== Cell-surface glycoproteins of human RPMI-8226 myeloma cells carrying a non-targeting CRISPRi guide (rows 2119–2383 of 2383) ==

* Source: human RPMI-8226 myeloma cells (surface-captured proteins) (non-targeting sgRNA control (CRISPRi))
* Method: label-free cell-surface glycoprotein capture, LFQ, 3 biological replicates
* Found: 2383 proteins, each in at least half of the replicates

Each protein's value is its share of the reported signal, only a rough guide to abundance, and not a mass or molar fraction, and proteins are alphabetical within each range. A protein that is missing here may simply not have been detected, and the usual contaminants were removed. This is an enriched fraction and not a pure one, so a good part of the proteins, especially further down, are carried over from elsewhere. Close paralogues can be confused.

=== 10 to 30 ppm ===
Alanine--tRNA ligase, mitochondrial (AARS2): usual location: mitochondrion; Arf-GAP with coiled-coil, ANK repeat and PH domain-containing protein 1 (ACAP1): usual location: recycling endosome membrane; Beta-centractin (ACTR1B): usual location: cytoplasm and cytoskeleton; Adenylate cyclase type 6 (ADCY6): usual location: cell membrane and cell projection; 1-acyl-sn-glycerol-3-phosphate acyltransferase beta (AGPAT2): usual location: endoplasmic reticulum; Cytosolic 10-formyltetrahydrofolate dehydrogenase (ALDH1L1): usual location: cytoplasm and cytosol; Anoctamin-10 (ANO10): usual location: cell membrane; AP-1 complex subunit sigma-1A (AP1S1): usual location: Golgi and cytoplasmic vesicle membrane; Serine/threonine-protein kinase A-Raf (ARAF); ADP-ribosylation factor GTPase-activating protein 2 (ARFGAP2): usual location: cytoplasm and Golgi; AT-rich interactive domain-containing protein 2 (ARID2): usual location: nucleus; PRA1 family protein 3 (ARL6IP5): usual location: endoplasmic reticulum and cell membrane; Polyamine-transporting ATPase 13A3 (ATP13A3): usual location: recycling endosome membrane and early endosome membrane; Coiled-coil domain-containing protein 126 (CCDC126): usual location: secreted; Ceramide synthase 6 (CERS6): usual location: endoplasmic reticulum; Chromatin target of PRMT1 protein (CHTOP): usual location: nucleus and nucleolus; Complement receptor type 2 (CR2): usual location: cell membrane; Aspartate--tRNA ligase, mitochondrial (DARS2): usual location: mitochondrion; Lipoamide acyltransferase component of branched-chain alpha-keto acid dehydrogenase complex, mitochondrial (DBT): usual location: mitochondrion; mRNA-decapping enzyme 1A (DCP1A): usual location: cytoplasm and p-body; Death-inducer obliterator 1 (DIDO1): usual location: cytoplasm and nucleus; Translation initiation factor eIF2B subunit alpha (EIF2B1): usual location: cytoplasm and cytosol; Ectonucleoside triphosphate diphosphohydrolase 2 (ENTPD2): usual location: cell membrane and endoplasmic reticulum; Endothelial cell-selective adhesion molecule (ESAM): usual location: cell junction and adherens junction; Epithelial splicing regulatory protein 1 (ESRP1): usual location: nucleus; Exocyst complex component 3 (EXOC3): usual location: cytoplasm and perinuclear region.
Serine protease FAM111B (FAM111B); Protein FAM171A2 (FAM171A2): usual location: membrane; Protein FAM234B (FAM234B): usual location: membrane and Golgi; FH1/FH2 domain-containing protein 1 (FHOD1): usual location: cytoplasm and cytoskeleton; Folylpolyglutamate synthase, mitochondrial (FPGS): usual location: mitochondrion and cytoplasm; 2-amino-3-ketobutyrate coenzyme A ligase, mitochondrial (GCAT): usual location: mitochondrion and nucleus; Golgi to ER traffic protein 4 homolog (GET4): usual location: cytoplasm and cytosol; Glucose-6-phosphate isomerase (GPI): usual location: cytoplasm and secreted; General transcription factor 3C polypeptide 5 (GTF3C5): usual location: nucleus; Histone acetyltransferase type B catalytic subunit (HAT1): usual location: nucleus and mitochondrion; Hematopoietic lineage cell-specific protein (HCLS1): usual location: membrane and cytoplasm; Heat shock 70 kDa protein 4 (HSPA4): usual location: cytoplasm; Interferon-induced protein with tetratricopeptide repeats 5 (IFIT5): usual location: cell projection and ruffle membrane; Interleukin-1 receptor-associated kinase 1 (IRAK1): usual location: cytoplasm and nucleus; Protein jagged-1 (JAG1): usual location: membrane and cell membrane; Importin subunit alpha-4 (KPNA3): usual location: cytoplasm and nucleus; La-related protein 4 (LARP4): usual location: cytoplasm and stress granule; Leucine-rich repeat-containing protein 25 (LRRC25): usual location: membrane and cytoplasm; Volume-regulated anion channel subunit LRRC8B (LRRC8B): usual location: cell membrane and endoplasmic reticulum; Myristoylated alanine-rich C-kinase substrate (MARCKS): usual location: cell membrane and cytoplasm; Mitofusin-2 (MFN2): usual location: mitochondrion; Large ribosomal subunit protein uL11m (MRPL11): usual location: mitochondrion; Large ribosomal subunit protein uL14m (MRPL14): usual location: mitochondrion; Large ribosomal subunit protein bL17m (MRPL17): usual location: mitochondrion; Large ribosomal subunit protein uL30m (MRPL30): usual location: mitochondrion; N-alpha-acetyltransferase 10 (NAA10): usual location: cytoplasm and nucleus.
BOS complex subunit NOMO1 (NOMO1): usual location: endoplasmic reticulum; Obg-like ATPase 1 (OLA1): usual location: cytoplasm and nucleus; Origin recognition complex subunit 1 (ORC1): usual location: nucleus; Oxysterol-binding protein 1 (OSBP): usual location: cytoplasm and cytosol; P2X purinoceptor 4 (P2RX4): usual location: cell membrane and lysosome; Presenilin-associated rhomboid-like protein, mitochondrial (PARL): usual location: mitochondrion and nucleus; [Pyruvate dehydrogenase (acetyl-transferring)] kinase isozyme 3, mitochondrial (PDK3): usual location: mitochondrion; Phosphatidylinositol 4-phosphate 5-kinase type-1 alpha (PIP5K1A): usual location: cell membrane and cytoplasm; Polymerase delta-interacting protein 3 (POLDIP3): usual location: nucleus and cytoplasm; DNA-directed RNA polymerase I subunit RPA49 (POLR1E): usual location: nucleus and nucleolus; DNA-directed RNA polymerases I, II, and III subunit RPABC1 (POLR2E): usual location: nucleus and nucleolus; Phosphoribosyl pyrophosphate synthase-associated protein 1 (PRPSAP1); Proteasome subunit alpha type-6 (PSMA6): usual location: cytoplasm and nucleus; Proteasome subunit beta type-8 (PSMB8): usual location: cytoplasm and nucleus; 26S proteasome non-ATPase regulatory subunit 5 (PSMD5); RasGAP-activating-like protein 1 (RASAL1); Large ribosomal subunit protein eL29 (RPL29): usual location: cytoplasm; Sterile alpha motif domain-containing protein 9 (SAMD9): usual location: cytoplasm; Sestrin-2 (SESN2): usual location: cytoplasm; S-phase kinase-associated protein 1 (SKP1); Peroxisomal membrane protein PMP34 (SLC25A17): usual location: cytoplasm and peroxisome; UDP-galactose translocator (SLC35A2): usual location: endoplasmic reticulum and Golgi; Metal cation symporter ZIP8 (SLC39A8): usual location: cell membrane and lysosome; Solute carrier family 67 member A1 (SLC67A1): usual location: apical cell membrane; Kunitz-type protease inhibitor 2 (SPINT2): usual location: cell membrane and cytoplasm; CMP-N-acetylneuraminate-poly-alpha-2,8-sialyltransferase (ST8SIA4): usual location: Golgi and secreted.
SUN domain-containing protein 1 (SUN1): usual location: nucleus; Transcription elongation regulator 1 (TCERG1): usual location: nucleus; THO complex subunit 5 (THOC5): usual location: nucleus and cytoplasm; Transmembrane protein 201 (TMEM201): usual location: nucleus and cytoplasm; Transmembrane protein 51 (TMEM51): usual location: membrane; Transformation/transcription domain-associated protein (TRRAP): usual location: nucleus; Tetratricopeptide repeat protein 13 (TTC13); Thioredoxin-interacting protein (TXNIP): usual location: cytoplasm and nucleus; Thymidine phosphorylase (TYMP); SUMO-activating enzyme subunit 2 (UBA2): usual location: cytoplasm and nucleus; Ubiquitin-conjugating enzyme E2 N (UBE2N/UBE2NL): usual location: nucleus and cytoplasm; UL16-binding protein 3 (ULBP3/ULBP1): usual location: cell membrane; Ubiquitin carboxyl-terminal hydrolase 24 (USP24); Ubiquitin carboxyl-terminal hydrolase 36 (USP36): usual location: nucleus and nucleolus; Intermembrane lipid transfer protein VPS13A (VPS13A): usual location: mitochondrion and endoplasmic reticulum; WASH complex subunit 5 (WASHC5): usual location: cytoplasm and cytosol; WD repeat-containing protein 75 (WDR75): usual location: nucleus and nucleolus; Protein YIPF2 (YIPF2): usual location: Golgi and late endosome membrane.

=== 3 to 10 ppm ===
Phospholipid-transporting ATPase ABCA7 (ABCA7): usual location: cell membrane and Golgi; Mitochondrial potassium channel ATP-binding subunit (ABCB8): usual location: mitochondrion; ATP-binding cassette sub-family D member 1 (ABCD1): usual location: peroxisome and mitochondrion; Disintegrin and metalloproteinase domain-containing protein 9 (ADAM9): usual location: cell membrane and secreted; Alpha-adducin (ADD1): usual location: cytoplasm and cytoskeleton; Aldo-keto reductase family 1 member A1 (AKR1A1): usual location: cytoplasm and cytosol; Aldehyde dehydrogenase family 16 member A1 (ALDH16A1); Anaphase-promoting complex subunit 5 (ANAPC5): usual location: nucleus and cytoplasm; Anaphase-promoting complex subunit 7 (ANAPC7): usual location: cytoplasm and cytoskeleton; Serine/threonine-protein phosphatase 6 regulatory ankyrin repeat subunit B (ANKRD44); Anthrax toxin receptor 2 (ANTXR2): usual location: cell membrane and endoplasmic reticulum.
DNA repair nuclease/redox regulator APEX1 (APEX1): usual location: nucleus and nucleolus; ADP-ribosylation factor-related protein 1 (ARFRP1): usual location: Golgi; E3 ubiquitin-protein ligase ARIH2 (ARIH2): usual location: nucleus and cytoplasm; Actin-related protein 2/3 complex subunit 2 (ARPC2): usual location: cytoplasm and cytoskeleton; ATPase family AAA domain-containing protein 2 (ATAD2): usual location: nucleus; Ubiquitin-like-conjugating enzyme ATG3 (ATG3): usual location: cytoplasm; V-type proton ATPase subunit B, brain isoform (ATP6V1B2): usual location: apical cell membrane and melanosome; V-type proton ATPase subunit E 1 (ATP6V1E1/ATP6V1E2): usual location: apical cell membrane and cytoplasmic vesicle; Serine/threonine-protein kinase ATR (ATR): usual location: nucleus and chromosome; Beta-1,4-galactosyltransferase 7 (B4GALT7): usual location: Golgi; Beclin-1 (BECN1): usual location: cytoplasm and Golgi.
TATA-binding protein-associated factor 172 (BTAF1): usual location: nucleus; Cell division cycle protein 23 homolog (CDC23); Chondroitin sulfate glucuronyltransferase (CHPF2): usual location: Golgi; Chondroitin sulfate synthase 1 (CHSY1): usual location: Golgi and secreted; Chromosome transmission fidelity protein 18 homolog (CHTF18): usual location: nucleus; Cap-specific mRNA (nucleoside-2'-O-)-methyltransferase 1 (CMTR1): usual location: nucleus; Cleavage and polyadenylation specificity factor subunit 2 (CPSF2): usual location: nucleus; Beta-catenin-like protein 1 (CTNNBL1): usual location: nucleus and cytoplasm; Cathepsin S (CTSS): usual location: lysosome and secreted; Pre-mRNA-splicing factor CWC25 homolog (CWC25): usual location: nucleus; CXXC-type zinc finger protein 1 (CXXC1): usual location: nucleus.
Cytochrome c (CYCS): usual location: mitochondrion; m7GpppX diphosphatase (DCPS): usual location: cytoplasm and nucleus; Spliceosome RNA helicase DDX39B (DDX39B): usual location: nucleus and cytoplasm; Differentially expressed in FDCP 6 homolog (DEF6): usual location: cytoplasm and cell membrane; Diacylglycerol O-acyltransferase 1 (DGAT1): usual location: endoplasmic reticulum; D-glutamate cyclase, mitochondrial (DGLUCY): usual location: mitochondrion; Dehydrogenase/reductase SDR family member 7B (DHRS7B): usual location: endoplasmic reticulum; Disks large homolog 1 (DLG1): usual location: cell membrane and basolateral cell membrane; DNA methyltransferase 1-associated protein 1 (DMAP1): usual location: nucleus and cytoplasm; DnaJ homolog subfamily C member 7 (DNAJC7): usual location: cytoplasm and nucleus; Aspartyl aminopeptidase (DNPEP): usual location: cytoplasm.
Destrin (DSTN); ER degradation-enhancing alpha-mannosidase-like protein 1 (EDEM1): usual location: endoplasmic reticulum; Eukaryotic translation initiation factor 3 subunit H (EIF3H): usual location: cytoplasm; Very long chain fatty acid elongase 5 (ELOVL5): usual location: endoplasmic reticulum and cell projection; Elongator complex protein 3 (ELP3): usual location: cytoplasm and nucleus; Exocyst complex component 6 (EXOC6): usual location: cytoplasm and perinuclear region; Nuclease EXOG, mitochondrial (EXOG): usual location: mitochondrion; Fanconi anemia group D2 protein (FANCD2): usual location: nucleus; Four and a half LIM domains protein 1 (FHL1): usual location: cytoplasm and nucleus; Pre-mRNA 3'-end-processing factor FIP1 (FIP1L1): usual location: nucleus; Peptidyl-prolyl cis-trans isomerase FKBP5 (FKBP5): usual location: cytoplasm and nucleus.
Fibronectin type-III domain-containing protein 3A (FNDC3A): usual location: Golgi; Cyclin-G-associated kinase (GAK): usual location: cytoplasm and perinuclear region; General transcription factor IIF subunit 2 (GTF2F2): usual location: nucleus; BLOC-2 complex member HPS6 (HPS6): usual location: microsome membrane and cytoplasm; 3-keto-steroid reductase/17-beta-hydroxysteroid dehydrogenase 7 (HSD17B7): usual location: endoplasmic reticulum; Interferon-related developmental regulator 1 (IFRD1); Interferon-related developmental regulator 2 (IFRD2); Immunoglobulin-binding protein 1 (IGBP1): usual location: cytoplasm; Integrator complex subunit 2 (INTS2): usual location: nucleus and cytoplasm; Integrator complex subunit 5 (INTS5): usual location: nucleus and cytoplasm; Integrator complex subunit 7 (INTS7): usual location: nucleus and chromosome.
Importin-8 (IPO8): usual location: cytoplasm and nucleus; Protein jagunal homolog 1 (JAGN1): usual location: endoplasmic reticulum; E3 ubiquitin-protein ligase KCMF1 (KCMF1): usual location: cytoplasm and late endosome; Kinesin-like protein KIF21A (KIF21A): usual location: cytoplasm and cytoskeleton; Chromosome-associated kinesin KIF4A (KIF4A): usual location: nucleus and cytoplasm; LIM and SH3 domain protein 1 (LASP1): usual location: cytoplasm and cell cortex; Galectin-9C (LGALS9C/LGALS9B); Lipopolysaccharide-responsive and beige-like anchor protein (LRBA): usual location: cell membrane and endoplasmic reticulum; Leucine-rich repeat-containing protein 41 (LRRC41); Leucine-rich repeat flightless-interacting protein 1 (LRRFIP1): usual location: nucleus and cytoplasm; Melanoma-associated antigen 10 (MAGEA10/MAGEA4): usual location: nucleus.
Serine/threonine-protein kinase MARK2 (MARK2): usual location: cell membrane and cytoplasm; Calcium uniporter protein, mitochondrial (MCU): usual location: mitochondrion; tRNA (guanine-N(7)-)-methyltransferase (METTL1): usual location: nucleus; Lysosomal dipeptide transporter MFSD1 (MFSD1): usual location: lysosome; Alpha-1,3-mannosyl-glycoprotein 4-beta-N-acetylglucosaminyltransferase B (MGAT4B): usual location: Golgi; Melanoma inhibitory activity protein 2 (MIA2): usual location: endoplasmic reticulum; Multiple myeloma tumor-associated protein 2 (MMTAG2); Large ribosomal subunit protein mL40 (MRPL40): usual location: mitochondrion; Large ribosomal subunit protein mL55 (MRPL55): usual location: mitochondrion; Myogenesis-regulating glycosidase (MYORG): usual location: nucleus and endoplasmic reticulum; Protein arginine methyltransferase NDUFAF7, mitochondrial (NDUFAF7): usual location: mitochondrion.
Nucleolus and neural progenitor protein (NEPRO): usual location: nucleus and nucleolus; Nucleolar protein 6 (NOL6): usual location: nucleus and nucleolus; Nuclear receptor-binding protein (NRBP1): usual location: cytoplasm and cell cortex; 5-cytosine rRNA methyltransferase NSUN4 (NSUN4): usual location: mitochondrion; Nuclear pore glycoprotein p62 (NUP62): usual location: nucleus and nuclear pore complex; Nuclear RNA export factor 1 (NXF1): usual location: nucleus and nucleoplasm; Beta-parvin (PARVB): usual location: cell junction and focal adhesion; Pecanex-like protein 3 (PCNX3): usual location: membrane; Procollagen C-endopeptidase enhancer 2 (PCOLCE2): usual location: secreted; GPI ethanolamine phosphate transferase 1 (PIGN): usual location: endoplasmic reticulum; Phosphatidylinositol 5-phosphate 4-kinase type-2 alpha (PIP4K2A): usual location: cell membrane and nucleus.
Phosphatidylinositol transfer protein beta isoform (PITPNB): usual location: Golgi and endoplasmic reticulum; Serine/threonine-protein kinase N1 (PKN1): usual location: cytoplasm and nucleus; DNA polymerase delta subunit 2 (POLD2): usual location: nucleus; Protein phosphatase 1G (PPM1G): usual location: cytoplasm and membrane; Protoporphyrinogen oxidase (PPOX): usual location: mitochondrion; Serine/threonine-protein phosphatase 6 regulatory subunit 3 (PPP6R3): usual location: cytoplasm and nucleus; cAMP-dependent protein kinase catalytic subunit beta (PRKACB): usual location: cytoplasm and cell membrane; Serine/threonine-protein kinase D2 (PRKD2): usual location: cytoplasm and cell membrane; Proteasome subunit beta type-1 (PSMB1): usual location: cytoplasm and nucleus; Prostaglandin reductase 3 (PTGR3): usual location: peroxisome; Tyrosine-protein phosphatase non-receptor type 2 (PTPN2): usual location: endoplasmic reticulum and nucleus.
Pyrroline-5-carboxylate reductase 3 (PYCR3): usual location: cytoplasm; Ribonucleoprotein PTB-binding 1 (RAVER1): usual location: nucleus and cytoplasm; Chaperone Ric-8A (RIC8A): usual location: cytoplasm and cell cortex; RAD50-interacting protein 1 (RINT1): usual location: cytoplasm and endoplasmic reticulum; Serine/threonine-protein kinase RIO2 (RIOK2): usual location: cytoplasm; E3 ubiquitin-protein ligase RNF5 (RNF5): usual location: cell membrane and mitochondrion; Ribosome production factor 2 homolog (RPF2): usual location: nucleus and nucleolus; Ribosomal protein S6 kinase alpha-4 (RPS6KA4): usual location: nucleus; RUN and FYVE domain-containing protein 1 (RUFY1): usual location: early endosome membrane; Runt-related transcription factor 3 (RUNX3): usual location: nucleus and cytoplasm; Protein S100-A9 (S100A9): usual location: secreted and cytoplasm.
Protein transport protein Sec24B (SEC24B): usual location: cytoplasmic vesicle and copii-coated vesicle membrane; Protein transport protein Sec24D (SEC24D): usual location: cytoplasmic vesicle and copii-coated vesicle membrane; Sentrin-specific protease 3 (SENP3): usual location: nucleus and nucleolus; Septin-6 (SEPTIN6): usual location: cytoplasm and cytoskeleton; Serine incorporator 3 (SERINC3): usual location: cell membrane and Golgi; SHC SH2 domain-binding protein 1 (SHCBP1): usual location: midbody and cytoplasm; Solute carrier family 12 member 6 (SLC12A6): usual location: cell membrane and basolateral cell membrane; Solute carrier family 12 member 9 (SLC12A9): usual location: cell membrane and lysosome; SWI/SNF-related matrix-associated actin-dependent regulator of chromatin subfamily A containing DEAD/H box 1 (SMARCAD1): usual location: nucleus and chromosome; Serine palmitoyltransferase 2 (SPTLC2): usual location: endoplasmic reticulum; Lupus La protein (SSB): usual location: nucleus.
Signal transducer and activator of transcription 3 (STAT3): usual location: cytoplasm and nucleus; Serine/threonine-protein kinase 4 (STK4/STK3): usual location: cytoplasm and nucleus; Polycomb protein SUZ12 (SUZ12): usual location: nucleus; Synemin (SYNM): usual location: cytoplasm and cytoskeleton; Serine/threonine-protein kinase TAO3 (TAOK3): usual location: cytoplasm and cell membrane; Serine/threonine-protein kinase TBK1 (TBK1): usual location: cytoplasm; Telomeric repeat-binding factor 2 (TERF2): usual location: nucleus and chromosome; THAP domain-containing protein 11 (THAP11): usual location: nucleus and cytoplasm; Thymidine kinase, cytosolic (TK1): usual location: cytoplasm; Delta(14)-sterol reductase TM7SF2 (TM7SF2): usual location: microsome membrane and endoplasmic reticulum; Transmembrane emp24 domain-containing protein 3 (TMED3): usual location: endoplasmic reticulum and Golgi.
Transmembrane protein 120A (TMEM120A): usual location: cell membrane and nucleus; Tensin-3 (TNS3): usual location: cell junction and focal adhesion; Protein-tyrosine sulfotransferase 2 (TPST2): usual location: Golgi; tRNA (guanine(26)-N(2))-dimethyltransferase (TRMT1): usual location: mitochondrion and nucleus; Tetratricopeptide repeat protein 17 (TTC17): usual location: cytoplasm and cell membrane; Ubiquitin-protein ligase E3A (UBE3A): usual location: cytoplasm and nucleus; UBX domain-containing protein 4 (UBXN4): usual location: endoplasmic reticulum and nucleus; Ubiquitin carboxyl-terminal hydrolase 10 (USP10): usual location: cytoplasm and nucleus; Ubiquitin carboxyl-terminal hydrolase 5 (USP5): usual location: cytoplasm and stress granule; Something about silencing protein 10 (UTP3): usual location: nucleus and nucleolus; Vacuole membrane protein 1 (VMP1): usual location: endoplasmic reticulum and cell membrane.
Vacuolar protein sorting-associated protein 53 homolog (VPS53): usual location: Golgi and endosome membrane; Actin nucleation-promoting factor WAS (WAS): usual location: cytoplasm and cytoskeleton; WD repeat-containing protein 1 (WDR1): usual location: cytoplasm and cytoskeleton; WD repeat-containing protein 74 (WDR74): usual location: nucleus and nucleolus; Solute carrier family 53 member 1 (XPR1): usual location: cell membrane; Xyloside xylosyltransferase 1 (XXYLT1): usual location: endoplasmic reticulum; Endoribonuclease YbeY (YBEY): usual location: nucleus; Tyrosine-protein kinase Yes (YES1/FYN): usual location: cell membrane and cytoplasm; Protein YIPF5 (YIPF5): usual location: endoplasmic reticulum and Golgi; Zinc finger and BTB domain-containing protein 38 (ZBTB38): usual location: nucleus and chromosome; E3 ubiquitin-protein ligase ZFP91 (ZFP91): usual location: nucleus.
Zinc finger protein 281 (ZNF281): usual location: nucleus; Cytoplasmic 60S subunit biogenesis factor ZNF622 (ZNF622): usual location: cytoplasm and nucleus; Zinc finger protein ZPR1 (ZPR1): usual location: nucleus and nucleolus.

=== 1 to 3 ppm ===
Mitofusin-1 (MFN1): usual location: mitochondrion and cytoplasm.